Eukaryotic translation initiation factor 3 subunit I (EIF3I), Macaca fascicularis

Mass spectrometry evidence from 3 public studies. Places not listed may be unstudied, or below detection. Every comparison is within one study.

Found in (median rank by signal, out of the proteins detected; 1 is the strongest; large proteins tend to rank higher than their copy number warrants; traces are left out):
• cerebral cortex — rank 1900 of 5300 (1 study)
• spinal cord — rank 2000 of 5200 (1 study)
• liver — rank 1800 of 4300 (1 study)

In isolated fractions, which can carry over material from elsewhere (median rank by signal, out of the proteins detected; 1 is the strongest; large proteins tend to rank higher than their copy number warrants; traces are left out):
• cerebral cortex, synaptosomes — rank 1800 of 7900 (1 study)